Mus musculus Fahd2 (Fumarylacetoacetate hydrolase domain-containing protein 2A)

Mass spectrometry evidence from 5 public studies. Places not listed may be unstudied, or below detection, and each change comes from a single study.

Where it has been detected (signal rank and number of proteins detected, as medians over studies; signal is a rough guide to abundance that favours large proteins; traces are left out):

- dorsal root ganglion | rank 2300 of 8800 (2 studies)
- sciatic nerve | rank 3400 of 7000 (3 studies, 2400 to 3900)

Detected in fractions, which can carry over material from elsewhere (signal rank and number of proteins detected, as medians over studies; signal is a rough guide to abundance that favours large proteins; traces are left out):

- liver, mitochondria | rank 480 of 2200 (1 study)

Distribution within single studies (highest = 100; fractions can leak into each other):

- dorsal spinal cord 100, sciatic nerve 38, dorsal root ganglion 37, paw skin 12

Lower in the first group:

- DEN-induced tumor vs nontumor tissue of DEN-treated mice [mitochondria isolated from liver of adult C3H/HeJ mice]: 1.6-fold (n=9)

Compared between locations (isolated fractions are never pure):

- dorsal spinal cord vs dorsal root ganglia [Mus musculus]: 2.6-fold higher (n=6)